Proteome differences between Streptomyces coelicolor host strain M1152 and parent M145 at 33 h of batch culture

M1152 was derived from S. coelicolor M145 by deleting the gene clusters for actinorhodin, undecylprodigiosin, coelimycin and calcium-dependent antibiotic and introducing a point mutation in rpoB, which encodes the RNA polymerase beta subunit and has broad effects on gene expression and antibiotic production. Both strains were grown in batch fermenters on glucose and glutamate and sampled 33 h after inoculation.

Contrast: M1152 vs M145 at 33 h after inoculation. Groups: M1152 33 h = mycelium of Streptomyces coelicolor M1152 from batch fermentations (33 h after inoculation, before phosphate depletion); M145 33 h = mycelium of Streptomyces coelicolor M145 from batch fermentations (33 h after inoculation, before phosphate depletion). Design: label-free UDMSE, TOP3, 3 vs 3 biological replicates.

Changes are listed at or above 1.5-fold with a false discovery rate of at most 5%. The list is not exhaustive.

Of 1719 proteins tested, 94 were higher and 116 lower in “M1152 33 h” than in “M145 33 h”.

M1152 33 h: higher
id,description,fold,consistent replicates,q
SCO6091,putative integral membrane protein,8.1-fold,3/3,0.0005
SCO3111,putative ABC transport system ATP-binding protein,7.6-fold,3/3,0.003
SCO6008,probable transcriptional repressor protein,5.4-fold,3/3,0.02
SCO5389,Uncharacterized protein,5.4-fold,3/3,0.006
SCO6431,putative peptide synthase,5.1-fold,3/3,0.004
SCO4092,ATP-dependent helicase,5.1-fold,3/3,0.0006
SCO5798,putative secreted protein,4.6-fold,3/3,0.001
SCO3146,putative secreted protein,4.6-fold,3/3,0.006
SCO4590,Glyoxalase-like domain-containing protein,4.3-fold,3/3,0.007
SCO6961,Amidohydrolase-related domain-containing protein,4.2-fold,3/3,0.03
pckG,Phosphoenolpyruvate carboxykinase [GTP],4.1-fold,3/3,0.01
SCO3897,Uncharacterized protein,4-fold,3/3,0.007
SCO5261,putative malate oxidoreductase,3.5-fold,3/3,0.0005
SCO6198,putative secreted protein,3.4-fold,3/3,0.04
SCO1719,putative ABC-transporter ATP-binding protein,3.4-fold,2/2,0.03
SCO5998,putative UDP-N-acetylglucosamine transferase,3.1-fold,3/3,0.006
SCO7040,glyceraldehyde-3-phosphate dehydrogenase,3-fold,3/3,0.02
SCO7417,putative cytochrome P450-family protein.,2.8-fold,3/3,0.006
SCO2093,carbonic anhydrase,2.8-fold,3/3,0.03
SCO4314,Mycothiol-dependent maleylpyruvate isomerase metal-binding domain-containing protein,2.8-fold,3/3,0.03
SCO7013,putative sugar-binding lipoprotein.,2.8-fold,3/3,0.01
SCO3948,putative two component sensor,2.7-fold,3/3,0.03
SCO2847,putative oxidoreductase.,2.7-fold,3/3,0.02
SCO1086,Transglutaminase-like domain-containing protein,2.6-fold,3/3,0.004
SCO3110,putative ABC transport system integral membrane protein,2.6-fold,3/3,0.005
acsA,Acetyl-coenzyme A synthetase,2.6-fold,3/3,0.005
SCO2116,putative secreted protein,2.5-fold,3/3,0.05
SCO1964,putative export associated protein,2.4-fold,3/3,0.02
SCO3285,putative large glycine/alanine rich protein,2.4-fold,3/3,0.02
SCO4228,putative phosphate transport system regulator,2.3-fold,3/3,0.02
SCO5047,"Fructose-1,6-bisphosphatase",2.3-fold,3/3,0.004
nuoB1,NADH-quinone oxidoreductase subunit B 1,2.3-fold,3/3,0.01
SCO1766,putative glycohydrolase,2.2-fold,3/3,0.02
SCO4119,putative NADH dehydrogenase,2.2-fold,3/3,0.03
SCO1872,putative IclR-family transcriptional regulator,2.2-fold,3/3,0.009
ectD,Ectoine dioxygenase,2.2-fold,3/3,0.0008
SCO0805,putative prolyl aminopeptidase.,2.2-fold,3/3,0.004
SCO2616,putative membrane protein,2.2-fold,3/3,0.05
SCO4683,NADP-specific glutamate dehydrogenase,2.2-fold,3/3,0.006
SCO0797,putative integral membrane protein.,2.1-fold,3/3,0.03
SCO5197,AIM24 family protein,2.1-fold,3/3,0.04
priA,Phosphoribosyl isomerase A,2.1-fold,3/3,0.03
SCO4295,cold shock protein,2-fold,3/3,0.008
SCO0580,putative glycerone kinase,2-fold,3/3,0.05
SCO2640,aspartate semialdehyde dehydrogenase,2-fold,3/3,0.005
SCO1405,putative heat shock protein (hsp90-family),2-fold,3/3,0.05
SCO2774,acyl-CoA dehydrogenase,2-fold,3/3,0.02
SCO5195,TerD domain-containing protein,2-fold,3/3,0.02
SCO4577,putative helicase,2-fold,3/3,0.04
SCO3286,putative secreted protein,2-fold,3/3,0.01
SCO6349,putative transcriptional regulator,2-fold,3/3,0.004
SCO1773,putative L-alanine dehydrogenase,2-fold,3/3,0.05
SCO3607,putative secreted protein,2-fold,3/3,0.004
ribH,"6,7-dimethyl-8-ribityllumazine synthase",1.9-fold,3/3,0.01
SCO5657,aldehyde dehydrogenase,1.9-fold,3/3,0.02
SCO2158,putative kinase,1.9-fold,3/3,0.004
SCO2018,putative aminopeptidase,1.9-fold,3/3,0.01
SCO6124,Uncharacterized protein,1.9-fold,3/3,0.006
gcvP,Glycine dehydrogenase (decarboxylating),1.9-fold,3/3,0.05
SCO0395,putative epimerase/dehydratase,1.9-fold,3/3,0.03
SCO5813,Uncharacterized protein,1.9-fold,2/2,0.05
SCO6622,putative ATP/GTP binding protein,1.9-fold,3/3,0.02
SCO1965,putative export associated protein,1.8-fold,3/3,0.004
ilvD,Dihydroxy-acid dehydratase,1.8-fold,3/3,0.003
SCO5552,putative regulator,1.8-fold,3/3,0.05
SCO5535,putative carboxyl transferase,1.8-fold,3/3,0.01
SCO4232,putative transcriptional factor regulator,1.8-fold,3/3,0.04
SCO5151,Uncharacterized protein,1.8-fold,3/3,0.05
leuA,2-isopropylmalate synthase,1.8-fold,3/3,0.03
SCO4934,putative lipoprotein,1.7-fold,3/3,0.008
SCO1388,putative mannose-1-phosphate guanyltransferase,1.7-fold,3/3,0.05
SCO2635,putative aminopeptidase,1.7-fold,3/3,0.02
def4,Peptide deformylase 4,1.7-fold,3/3,0.04
SCO2164,putative integral membrane efflux protein,1.6-fold,3/3,0.02
actII-3,Putative membrane protein ActII-3,1.6-fold,3/3,0.05
rbfA,Ribosome-binding factor A,1.6-fold,3/3,0.02
msiK,Diacetylchitobiose uptake system ATP-binding protein MsiK,1.6-fold,3/3,0.03
SCO2968,putative cell division protein,1.6-fold,3/3,0.05
SCO5774,glutamate permease,1.6-fold,3/3,0.02
SCO3884,conserved hypothetical protein,1.6-fold,3/3,0.05
SCO4895,putative ECF sigma factor,1.6-fold,3/3,0.04
SCO4637,MaoC-like domain-containing protein,1.6-fold,3/3,0.03
SCO5293,putative oxygenase subunit,1.6-fold,3/3,0.008
rsmG,Ribosomal RNA small subunit methyltransferase G,1.5-fold,3/3,0.05
SCO5032,alkyl hydroperoxide reductase,1.5-fold,3/3,0.02
dapB,4-hydroxy-tetrahydrodipicolinate reductase,1.5-fold,3/3,0.05
SCO5838,putative protease,1.5-fold,3/3,0.02

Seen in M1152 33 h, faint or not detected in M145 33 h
symbol,protein,replicates detected
SCO3104,DNA methylase adenine-specific domain-containing protein,3/3
SCO6267,NmrA-like domain-containing protein,3/3
SCO6981,probable ABC transport protein_ ATP-binding component.,3/3
SCO7056,putative gntR-family transcriptional regulator,3/3
SCO0881,Pirin family protein,3/3
SCO5569,Cell division initiation protein,3/3
SCO7168,putative gntR-family transcriptional regulator,3/3

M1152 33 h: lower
id,protein,fold,consistent replicates,q
SCO6282,putative 3-oxoacyl-[acyl-carrier protein] reductase,120-fold,2/2,0.0005
SCO6276,putative secreted protein,86-fold,2/2,6e-05
SCO6277,putative epoxide hydrolase,20-fold,2/2,0.0001
SCO4444,putative glutathione peroxidase,13-fold,2/2,0.02
SCO1977,putative glutamate synthase small subunit,13-fold,2/2,0.003
SCO3147,putative ABC transporter ATP-binding subunit,8.6-fold,3/3,0.0001
SCO4297,putative oxidoreduxtase,8.5-fold,2/2,0.002
SCO7586,putative oxidoreductase,8.4-fold,2/2,0.01
SCO1461,putative inosine monophosphate dehydrogenase,8.4-fold,3/3,0.0004
SCO7511,glyceraldehyde 3-phosphate dehydrogenase,8.3-fold,3/3,0.0004
SCO6272,putative secreted FAD-binding protein,8.3-fold,3/3,0.004
SCO1629,conserved hypothetical protein SCI41.12c,6.4-fold,3/3,0.002
hisH,Imidazole glycerol phosphate synthase subunit HisH,6.2-fold,3/3,0.004
SCO1626,putative cytochrome P450,5.7-fold,2/2,0.01
SCO6273,putative type I polyketide synthase,5.4-fold,3/3,0.04
SCO2883,putative cytochrome P450.,5.1-fold,3/3,0.04
SCO3239,Hydrolase TatD,5.1-fold,3/3,0.002
SCO1630,putative integral membrane protein,5.1-fold,3/3,0.001
SCO4246,Gp5/Type VI secretion system Vgr protein OB-fold domain-containing protein,5-fold,3/3,0.02
SCO4587,NADPH-dependent FMN reductase-like domain-containing protein,5-fold,3/3,0.004
SCO4109,putative oxidoreductase,4.8-fold,3/3,0.007
bfr,Bacterioferritin,4.3-fold,3/3,0.04
SCO5578,putative sugar transporter,4.2-fold,2/2,0.008
SCO3967,Conserved hypothetical membrane protein,4-fold,3/3,0.008
SCO6041,putative protoporphyrinogen oxidase,3.9-fold,3/3,0.006
SCO3060,phosphoribosylaminoimidazole carboxylase ATPase subunit PurK,3.9-fold,3/3,0.008
SCO4256,putative hydrolytic protein,3.9-fold,3/3,0.006
SCO4884,putative lipoprotein,3.9-fold,3/3,0.005
SCO0888,putative secreted protein,3.8-fold,3/3,0.008
SCO6176,Endonuclease/exonuclease/phosphatase domain-containing protein,3.8-fold,3/3,0.02
SCO1506,conserved ATP/GTP binding protein,3.7-fold,3/3,0.008
SCO5176,putative reductase,3.7-fold,3/3,0.02
SCO2837,putative secreted protein.,3.6-fold,3/3,0.02
SCO1152,putative helicase,3.5-fold,3/3,0.002
SCO2816,Luciferase-like domain-containing protein,3.5-fold,3/3,0.007
SCO2849,Luciferase-like domain-containing protein,3.3-fold,3/3,0.02
SCO1654,putative two-component response regulator,3.2-fold,3/3,0.01
SCO2831,probable amino acid ABC transporter protein_ ATP- binding component.,3.2-fold,3/3,0.04
SCO4920,putative deoR-family transcriptional regulator,3.1-fold,3/3,0.008
SCO4230,putative response regulator,3-fold,3/3,0.02
SCO4581,Hydrolase,2.9-fold,3/3,0.007
SCO5834,putative membrane protein,2.7-fold,2/2,0.04
SCO0201,putative integral membrane protein SCJ12.13c,2.7-fold,3/3,0.01
SCO5249,putative nucleotide-binding protein,2.7-fold,3/3,0.004
SCO3074,putative integral membrane protein,2.5-fold,2/2,0.05
SCO0197,Pyridoxamine 5'-phosphate oxidase family protein,2.5-fold,3/3,0.05
SCO5331,putative DNA methylase,2.4-fold,3/3,0.02
SCO2897,probable secreted penicillin-binding protein,2.4-fold,2/2,0.02
SCO2371,pyruvate dehydrogenase E1 component,2.4-fold,3/3,0.005
SCO2120,putative two-component system regulator,2.4-fold,3/3,0.05
SCO7592,NAD(P)-binding domain-containing protein,2.4-fold,2/2,0.04
SCO5584,nitrogen regulatory protein P-II,2.3-fold,3/3,0.03
SCO5676,putative 4-aminobutyrate aminotransferase,2.3-fold,3/3,0.008
menG,Demethylmenaquinone methyltransferase,2.3-fold,3/3,0.005
SCO4677,putative regulatory protein,2.3-fold,3/3,0.004
SCO4251,putative secreted protein,2.3-fold,3/3,0.02
SCO0070,NAD-dependent epimerase/dehydratase domain-containing protein,2.2-fold,3/3,0.009
SCO1521,Probable transcriptional regulatory protein SCO1521,2.2-fold,3/3,0.02
glnA,Glutamine synthetase,2.2-fold,3/3,0.009
SCO0379,catalase (EC 1.11.1.6),2.2-fold,3/3,0.002
SCO4252,Phage tail protein,2.2-fold,3/3,0.04
SCO1441,3_4-dihydroxy-2-butanone 4-phosphate synthase,2.1-fold,2/2,0.04
SCO0168,possible regulator protein,2.1-fold,3/3,0.02
SCO4087,phosphoribosylformylglycinamidine cyclo-ligase,2-fold,3/3,0.01
SCO4825,putative integral membrane protein,2-fold,3/3,0.04
SCO2469,putative reductase,2-fold,3/3,0.05
idi,Isopentenyl-diphosphate Delta-isomerase,2-fold,3/3,0.02
SCO2383,putative secreted protein,2-fold,3/3,0.05
SCO2880,conserved hypothetical protein SCE6.17.,2-fold,3/3,0.02
SCO0216,nitrate reductase alpha chain NarG2,2-fold,3/3,0.05
SCO1907,Uncharacterized protein,2-fold,3/3,0.03
SCO1123,Uncharacterized protein,1.9-fold,3/3,0.02
SCO6607,SAM-dependent methyltransferase,1.9-fold,3/3,0.02
SCO2298,KHG/KDPG aldolase,1.9-fold,3/3,0.04
SCO5390,putative alkanal monooxygenase (luciferase),1.8-fold,3/3,0.03
SCO1895,Probable 5-dehydro-4-deoxyglucarate dehydratase 1,1.8-fold,3/3,0.02
SCO6766,Radical SAM core domain-containing protein,1.8-fold,3/3,0.02
SCO1366,Transcription regulator PadR N-terminal domain-containing protein,1.8-fold,3/3,0.04
SCO4352,putative oxidoreductase,1.8-fold,3/3,0.008
SCO5102,putative mutT-like protein,1.8-fold,2/2,0.05
murC,UDP-N-acetylmuramate--L-alanine ligase,1.7-fold,3/3,0.03
SCO5513,acetolactate synthase small subunit,1.7-fold,3/3,0.04
SCO0922,putative reductase iron-sulfur protein,1.7-fold,3/3,0.05
rph,Ribonuclease PH,1.7-fold,3/3,0.03
SCO1860,putative secreted protein,1.7-fold,3/3,0.004
SCO4253,Phage tail sheath family protein,1.7-fold,3/3,0.005
SCO3182,UTP-glucose-1-phosphate uridylyltransferase,1.7-fold,3/3,0.01
SCO0526,possible oxidoreductase,1.6-fold,3/3,0.05
SCO1116,Secreted protein,1.6-fold,3/3,0.02
glkA,Glucokinase,1.6-fold,3/3,0.02
SCO2067,putative membrane protein,1.6-fold,3/3,0.03
SCO0923,putative reductase flavoprotein subunit,1.6-fold,3/3,0.01
SCO2884,putative cytochrome P450.,1.6-fold,3/3,0.05
SCO4958,cystathionine gamma-synthase,1.6-fold,3/3,0.02
SCO6660,Glucose-6-phosphate dehydrogenase assembly protein OpcA,1.6-fold,3/3,0.01
SCO4298,putative carboxylesterase,1.5-fold,3/3,0.04
SCO3059,phosphoribosylaminoimidazole carboxylase catalytic subunit PurE,1.5-fold,3/3,0.03
trpS2,Tryptophan--tRNA ligase 2,1.5-fold,3/3,0.03

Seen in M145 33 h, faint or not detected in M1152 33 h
gene or accession,name,replicates detected
SCO6279,putative diaminobutyrate-pyruvate aminotransferase,3/3
SCO1222,Amidinotransferase,3/3
SCO6283,NAD(P)-binding domain-containing protein,3/3
SCO6929,Lanthionine biosynthesis cyclase LanC,3/3
SCO2015,putative nucleotidase,3/3
SCO6217,Uncharacterized protein,3/3
SCO5006,putative septum site-determining protein,3/3
SCO4678,HTH cro/C1-type domain-containing protein,3/3
SCO5622,putative transcriptional regulator,3/3
SCO5029,putative secreted protein,3/3
SCO7763,putative membrane protein,3/3
SCO5077,hypothetical protein,3/3
SCO4768,putative two-component regulator,3/3
SCO6527,putative membrane protein,3/3
SCO3290,CD-NTase-associated protein 12/Pycsar effector protein TIR domain-containing protein,3/3
SCO3771,putative secreted penicillin binding protein,3/3
SCO3288,putative integral membrane protein,3/3
SCO3943,putative transcriptional regulator,3/3

Proteins of the coelimycin (cpk) cluster, including SCO6272, SCO6273, SCO6276, SCO6277, SCO6279, SCO6282 and SCO6283, are far lower or not detected in M1152, as expected from its deletion. M1152 grows more slowly and runs out of phosphate later, so at 33 h M145 is closer to its metabolic switch and part of the difference may reflect growth stage rather than genotype. Each side is a single strain, so effects of the rpoB mutation cannot be separated from those of the cluster deletions.